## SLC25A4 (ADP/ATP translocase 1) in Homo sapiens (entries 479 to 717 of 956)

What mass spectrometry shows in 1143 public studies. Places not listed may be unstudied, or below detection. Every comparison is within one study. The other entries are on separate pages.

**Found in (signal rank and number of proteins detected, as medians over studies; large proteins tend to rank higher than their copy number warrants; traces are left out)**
regulatory T cells: no. 1900 of 3100 (1 study)
mammary xenograft tumor (Homo sapiens with Mus musculus): no. 3100 of 8100 (1 study)
skeletal muscle myotubes: no. 2000 of 3600 (1 study)
telencephalic organoids: no. 2600 of 5900 (1 study)
BT-20 cells: no. 2700 of 6000 (2 studies, 1900 to 3500)
SK-MEL-28 cells: no. 2900 of 7000 (2 studies, 1200 to 4600)
HLE-B3 cells: no. 2400 of 4600 (1 study)
PNT1A cells: no. 2500 of 5300 (1 study)
iPSC-derived podocytes: no. 2000 of 3400 (1 study)
epidermis: no. 1800 of 2600 (1 study)
ACH-3P cells: no. 1800 of 2600 (1 study)
SK-N-SH cells: no. 2000 of 3300 (1 study)
umbilical vein endothelial cells: no. 2600 of 5600 (4 studies, 1900 to 3700)
skull: no. 2300 of 4200 (2 studies)
LNCaP AI cells: no. 2900 of 6700 (1 study)
hESC-derived organoids: no. 3000 of 7200 (1 study)
stem cell-derived cerebral organoids: no. 2700 of 5600 (1 study)
tumor: no. 2800 of 6200 (1 study)
aortic endothelial cells: no. 3300 of 8600 (1 study)
brain endothelial cells: no. 3300 of 8500 (1 study)
intrahepatic cholangiocarcinoma cell lines: no. 1800 of 2700 (1 study)
U251 cells: no. 2900 of 6600 (2 studies, 2300 to 3600)
T2 cells: no. 2500 of 4700 (1 study)
luminal progenitor cells: no. 2700 of 5800 (1 study)
BeWo b30 cells: no. 2300 of 4000 (1 study)
CuFi-5 cells: no. 2200 of 3700 (1 study)
SK-N-SH cells (Homo sapiens with West Nile virus): no. 2000 of 3200 (1 study)
coronary artery endothelial cells: no. 2500 of 4800 (1 study)
urothelial tumoroids: no. 2200 of 3800 (1 study)
SKOV3-IP1 cells: no. 2900 of 6300 (1 study)
limbal epithelial stem cells: no. 2300 of 4100 (1 study)
iPSC-derived astrocytes (Homo sapiens with JC polyomavirus): no. 3200 of 7600 (1 study)
Hs 578T cells: no. 2800 of 5800 (1 study)
SK-N-SH cells (Homo sapiens with Japanese encephalitis virus): no. 2100 of 3200 (1 study)
internal thoracic artery endothelial cells: no. 2100 of 3000 (1 study)
MDA-MB-415 cells: no. 2400 of 4000 (1 study)
frontal lobe: no. 2000 of 3000 (1 study)
placenta barrier model: no. 3100 of 7000 (1 study)
ileum: no. 2200 of 3500 (1 study)
olfactory neuroepithelial cells: no. 2000 of 2900 (1 study)
liver sinusoidal endothelial cells: no. 3100 of 6800 (1 study)
urothelial tumor cells: no. 2300 of 3700 (1 study)
3D bone model: no. 2200 of 3300 (1 study)
pericytes: no. 3100 of 6500 (1 study)
lentoid bodies: no. 3600 of 8700 (1 study)
rectal cancer: no. 2400 of 4000 (1 study)
A431 cells: no. 3000 of 6200 (2 studies, 2900 to 3100)
NB4 cells: no. 2700 of 4900 (2 studies, 1700 to 3700)
LS180 cells: no. 4000 of 11000 (1 study)
Caco-2 cells (Homo sapiens with Severe acute respiratory syndrome coronavirus 2): no. 2800 of 5200 (3 studies, 2400 to 3300)
HFF-1 cells (Homo sapiens with Human betaherpesvirus 5): no. 2700 of 5100 (1 study)
Expi293F cells: no. 2200 of 3400 (1 study)
dermal lymphatic endothelial cells: no. 2700 of 4600 (1 study)
HFFF2 cells (Homo sapiens with Human betaherpesvirus 5): no. 3200 of 6800 (1 study)
cancer cell lines: no. 3300 of 7300 (1 study)
A549 cells (Homo sapiens with Influenza B virus): no. 2900 of 5300 (1 study)
chronic lymphocytic leukemia cells: no. 2500 of 4000 (2 studies, 2200 to 2800)
KMS-34 cells: no. 2700 of 4700 (1 study)
SK-N-SH cells (Homo sapiens with Severe acute respiratory syndrome coronavirus 2): no. 2700 of 4600 (1 study)
SK-MEL-239 cells: no. 2800 of 4700 (1 study)
Kasumi-1 cells: no. 2900 of 5200 (2 studies)
vertebra bone marrow: no. 3000 of 5400 (1 study)
SeAx cells: no. 2400 of 3500 (1 study)
CCRF-CEM cells: no. 2500 of 3600 (1 study)
kidney tubular epithelial cells: no. 3900 of 9200 (1 study)
OKF6/TERT1 cells: no. 2600 of 4100 (1 study)
NCI-H2030 cells: no. 3200 of 6200 (1 study)
pelvis bone marrow: no. 3000 of 5500 (1 study)
LP-1 cells: no. 3700 of 8100 (1 study)
C-28/I2 cells: no. 2500 of 3800 (1 study)
skin organoid epidermis: no. 3500 of 7100 (1 study)
vertebra: no. 3100 of 5700 (1 study)
OECM-1 cells: no. 3400 of 6700 (1 study)
A549-ACE2 cells: no. 3100 of 5400 (2 studies, 2800 to 3300)
HCCLM3 cells: no. 3200 of 5800 (1 study)
RCC4 cells: no. 3300 of 6300 (1 study)
143B cells: no. 2800 of 4500 (1 study)
H4 cells: no. 3000 of 5100 (1 study)
iPSC-derived neuronal cells: no. 3700 of 7600 (1 study)
T-ALL cells: no. 3700 of 7500 (1 study)
MCF7 and T47D cells: no. 3700 of 7400 (1 study)
SUM159PT cells: no. 3400 of 6400 (2 studies, 3200 to 3700)
SW1990 cells: no. 3600 of 7000 (1 study)
synovial membrane: no. 3600 of 7000 (1 study)
MEL202 R625G-DEG cells: no. 3900 of 7900 (1 study)
iPSC-derived neural cells: no. 4000 of 8300 (1 study)
Huh7 cells (Homo sapiens with SARS coronavirus): no. 3600 of 6500 (1 study)
A549-hACE2 cells: no. 3700 of 6700 (1 study)
peripheral blood mononuclear cells: no. 3500 of 5900 (3 studies, 3000 to 4000)
low-grade serous ovarian carcinoma cell lines: no. 3300 of 5500 (1 study)
naive T cells: no. 3300 of 5400 (1 study)
A549-hACE2 cells (Homo sapiens with Severe acute respiratory syndrome coronavirus 2): no. 3700 of 6700 (1 study)
osteoblasts: no. 3800 of 7100 (1 study)
pericytes (Homo sapiens with Human immunodeficiency virus 1 with Severe acute respiratory syndrome coronavirus 2): no. 3600 of 6500 (1 study)
A549 cells (Homo sapiens with Simian adenovirus Y25 with Severe acute respiratory syndrome coronavirus 2): no. 3600 of 6400 (1 study)
aortic smooth muscle cells: no. 3300 of 5300 (1 study)
THP-1 cells: no. 3600 of 6100 (4 studies, 1800 to 4300)
SNU-423 cells: no. 3700 of 6600 (1 study)
AC16 cells: no. 3700 of 6500 (2 studies, 3000 to 4300)
HFFF2 cells: no. 3700 of 6700 (1 study)
BT-549 cells: no. 3900 of 7200 (2 studies, 3100 to 4600)
HEL92.1.7 cells: no. 3500 of 5800 (1 study)
U2OS cells: no. 3700 of 6600 (11 studies, middle half 2600 to 3800)
pericytes (Homo sapiens with Severe acute respiratory syndrome coronavirus 2): no. 3700 of 6500 (1 study)
memory T cells: no. 3400 of 5500 (1 study)
A549-ACE2 cells (Homo sapiens with Severe acute respiratory syndrome coronavirus 2): no. 3500 of 5700 (3 studies, 2800 to 4400)
HPAC cells: no. 3600 of 6100 (1 study)
MRC-5 cells: no. 3600 of 5900 (1 study)
A549-ACE2 cells (Homo sapiens with Severe acute respiratory syndrome-related coronavirus): no. 3600 of 5700 (1 study)
A549 cells (Homo sapiens with Human adenovirus C serotype 5): no. 3500 of 5600 (1 study)
SKM-1 cells: no. 3700 of 6000 (1 study)
LX-2 cells: no. 4100 of 7300 (2 studies, 3700 to 4500)
HFF-1 cells: no. 3600 of 5400 (3 studies, 2100 to 4700)
MRC-5 cells (Homo sapiens with Simian adenovirus Y25 with Severe acute respiratory syndrome coronavirus 2): no. 3800 of 5900 (1 study)
CD4+CCR6+ T cells: no. 3500 of 5000 (1 study)
PL-21 cells: no. 3800 of 5700 (1 study)
Ewing sarcoma cells: no. 4200 of 7300 (1 study)
embryoid bodies: no. 4300 of 7200 (1 study)
UT-7 cells: no. 3900 of 5900 (1 study)
MV4-11 cells: no. 4700 of 8400 (2 studies, 3900 to 5500)
lymphoma cell lines: no. 4900 of 9100 (1 study)
RC-K8 cells: no. 4600 of 7800 (1 study)
AML cells: no. 3900 of 5700 (1 study)
Huh7 cells (Homo sapiens with MERS coronavirus): no. 4300 of 6900 (1 study)
KG-1 cells: no. 4100 of 6000 (1 study)
osteosarcoma cells: no. 4500 of 7100 (1 study)
QBI-293 cells: no. 4600 of 7000 (1 study)
GSC456 glioblastoma stem cells: no. 4800 of 7000 (1 study)
renal proximal tubular epithelial cells (Homo sapiens with BK polyomavirus): no. 5000 of 7500 (1 study)
renal proximal tubular epithelial cells: no. 5000 of 7500 (1 study)
1BR3-hTERT cells: no. 4900 of 7400 (1 study)
CD34+ hematopoietic stem/progenitor cells: no. 4900 of 7000 (1 study)
foreskin fibroblasts: no. 5000 of 7200 (1 study)
SNU-C5 cells (Homo sapiens with Escherichia coli): no. 5700 of 9100 (1 study)
SNU-C5 cells: no. 5400 of 8000 (1 study)
NCI-H929 cells: no. 5800 of 8500 (1 study)
1321N1 cells: no. 7200 of 11000 (1 study)

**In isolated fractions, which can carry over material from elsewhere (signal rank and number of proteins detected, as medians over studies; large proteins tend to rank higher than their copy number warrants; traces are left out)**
skeletal muscle, mitochondria-enriched fraction: no. 9 of 1100 (1 study)
substantia nigra, synaptosomes: no. 10 of 1100 (1 study)
NCCIT cells, membranes: no. 22 of 3400 (1 study)
brain white matter, myelin: no. 26 of 4600 (1 study)
middle frontal gyrus, membranes: no. 18 of 1700 (1 study)
substantia nigra pars compacta, neuromelanin granules: no. 60 of 1200 (1 study)
kidney tubulointerstitium, cellular fraction: no. 83 of 2000 (1 study)
cerebral cortex, sarkosyl-insoluble fraction: no. 84 of 1800 (1 study)
glomerulus, cellular fraction: no. 100 of 2300 (1 study)
T128 cells, cell surface: no. 120 of 2800 (1 study)
K562 cells, SMA-resistant membranes: no. 63 of 710 (1 study)
retinal pigment epithelium, mitochondria-enriched fraction: no. 160 of 4100 (1 study)
HEK293 cells, polysome fractions 9-10: no. 140 of 2900 (1 study)
bronchial epithelial cells, mucus: no. 170 of 4000 (1 study)
MM.1S cells, cell surface: no. 150 of 2900 (1 study)
parietal cortex, extracellular matrix: no. 74 of 590 (1 study)
angular gyrus, Sarkosyl-soluble fraction: no. 200 of 4000 (1 study)
IMR-90 cells, soluble fraction: no. 270 of 7100 (1 study)
HEK293T cells, mitochondria: no. 170 of 2800 (2 studies, 120 to 230)
Caco-2 cells, membranes: no. 170 of 2600 (1 study)
HEK293 cells, mitochondria: no. 190 of 3100 (6 studies, 20 to 570)
MRC-5 cells, extracellular vesicles: no. 97 of 830 (1 study)
hippocampus, extracellular matrix: no. 76 of 500 (1 study)
kidney tubulointerstitium, extracellular matrix-enriched fraction: no. 140 of 1500 (1 study)
spinal cord, synaptoneurosomes: no. 280 of 5500 (1 study)
left ventricle, extracellular matrix: no. 52 of 190 (1 study)
HCT116 cells, mitochondria: no. 200 of 2700 (1 study)
SK-N-AS cells, plasma membrane: no. 260 of 4400 (1 study)
AMO-1 cells, cell surface: no. 220 of 3000 (2 studies, 150 to 290)
fetal cortex cerebroids, insoluble extracellular matrix fraction: no. 200 of 2500 (1 study)
frontal cortex, extracellular matrix: no. 120 of 900 (1 study)
glioblastoma cells, mitochondria-associated membranes: no. 380 of 7500 (1 study)
cerebellum, extracellular matrix: no. 88 of 390 (1 study)
liver, RIPA-soluble fraction: no. 210 of 2200 (1 study)
L363 cells, cell surface: no. 250 of 3000 (1 study)
cerebral cortex, microvessels: no. 360 of 6100 (1 study)
substantia nigra, neuromelanin granules: no. 200 of 1800 (1 study)
fibroblasts, organelles: no. 400 of 6700 (1 study)
Jurkat cells, SMA-resistant membranes: no. 190 of 1500 (1 study)
OVCAR-8 cells, cell surface: no. 190 of 1300 (1 study)
myeloma cell lines, cell surface: no. 150 of 850 (1 study)
brain, sarkosyl-insoluble fraction: no. 270 of 2500 (1 study)
fibroblasts, organelles (Homo sapiens with Murine respirovirus): no. 470 of 6700 (1 study)
SH-SY5Y cells, extracellular neuromelanin-like granules: no. 250 of 1900 (1 study)
lung scaffold, decellularized extracellular matrix: no. 130 of 480 (1 study)
nasal epithelial cells, mucus: no. 390 of 4000 (1 study)
MDA-MB-231 cells, mitochondria: no. 290 of 2100 (1 study)
BJAB cells, cell surface: no. 200 of 940 (1 study)
brain, extracellular matrix: no. 230 of 1200 (1 study)
frontal cortex, aggregate-depleted supernatant: no. 270 of 1500 (1 study)
HIPEC cells, extracellular vesicles: no. 340 of 2200 (1 study)
SK-N-BE(2)-C cells, plasma membrane: no. 510 of 4900 (1 study)
fibroblasts, nucleus (Homo sapiens with Murine respirovirus): no. 620 of 6600 (1 study)
T47D cells, mitochondria: no. 350 of 2100 (1 study)
HaCaT cells, cell surface: no. 260 of 1100 (1 study)
fibroblasts, nucleus: no. 640 of 6600 (1 study)
ARH-77 cells, cell surface: no. 400 of 2500 (1 study)
fetal cortex cerebroids, soluble ECM fraction: no. 450 of 2800 (1 study)
MCF-12F cells, mitochondria: no. 390 of 2100 (1 study)
MRC-5 cells, membranes: no. 250 of 870 (1 study)
NCI-H358 tumoroids, extracellular matrix extract: no. 440 of 2500 (1 study)
carotid atherosclerotic plaque, extracellular vesicles: no. 290 of 1100 (1 study)
MIA PaCa-2 cells, cell surface: no. 330 of 1300 (1 study)
cerebral cortex, synaptoneurosomes: no. 650 of 5400 (1 study)
liver, low-speed pellet: no. 540 of 3600 (1 study)
HFFF-TERT fibroblasts, cell surface: no. 400 of 1900 (2 studies, 340 to 450)
angular gyrus, sarkosyl-insoluble fraction: no. 800 of 7500 (1 study)
cingulate gyrus, sarkosyl-insoluble fraction: no. 310 of 1100 (1 study)
HEK293T cells, microsomes: no. 770 of 6400 (1 study)
Kelly cells, plasma membrane: no. 570 of 3400 (1 study)
adipocytes, mitochondria: no. 440 of 2000 (1 study)
HEK293F cells, microsomes: no. 600 of 3500 (1 study)
induced pluripotent stem cells, mitochondria-enriched membranes: no. 600 of 3300 (1 study)
EBV B lymphoblastoid cells, cell surface: no. 550 of 2700 (1 study)
HEK293 cells, polysome fractions 11-20: no. 510 of 2300 (1 study)
SH-SY5Y cells, mitochondria: no. 580 of 3000 (1 study)
aorta, anion exchange late peak: no. 440 of 1700 (1 study)
HEK293 cells, exported nanoparticle-condensate complexes: no. 550 of 2500 (1 study)
retina, RIPA buffer extract: no. 750 of 4600 (1 study)
PANC-1 cells, cell surface: no. 430 of 1400 (1 study)
HIPEC cells, extracellular vesicles (Homo sapiens with Human betaherpesvirus 5): no. 540 of 2300 (1 study)
myeloma plasma cells, cell surface: no. 520 of 2000 (1 study)
fetal cortex cerebroids, cellular CHAPS-soluble fraction: no. 600 of 2700 (1 study)
aorta, heparin cation exchange peak: no. 500 of 1900 (1 study)
P493-6 cells, membranes: no. 620 of 2700 (1 study)
HCT116 cells, membranes: no. 610 of 2400 (1 study)
aorta, whole extract: no. 560 of 2000 (1 study)
IMR-5 cells, plasma membrane: no. 850 of 4500 (1 study)
neuroblastoma xenograft, plasma membrane: no. 830 of 4300 (1 study)
16HBE14o- cells, microvesicles: no. 790 of 3800 (1 study)
U2OS cells, mitochondria: no. 600 of 2100 (1 study)
SH-SY5Y cells, cell surface: no. 630 of 2300 (1 study)
brain microvascular endothelial cells, extracellular vesicles: no. 750 of 2900 (1 study)
HAP1 cells, nucleus: no. 700 of 2400 (1 study)
HAP1 cells, mitochondria: no. 750 of 2700 (1 study)
K562 cells, mitochondria insoluble fraction: no. 750 of 2700 (1 study)
plasma cells, cell surface: no. 870 of 3500 (1 study)
retina, lysis buffer extract: no. 980 of 4400 (1 study)
liver, microsomes: no. 930 of 3800 (1 study)
SH-SY5Y cells, plasma membrane: no. 1000 of 4600 (1 study)
white matter, extracellular vesicles: no. 900 of 3500 (1 study)
LAPC-4 cells, extracellular vesicles: no. 1200 of 5600 (1 study)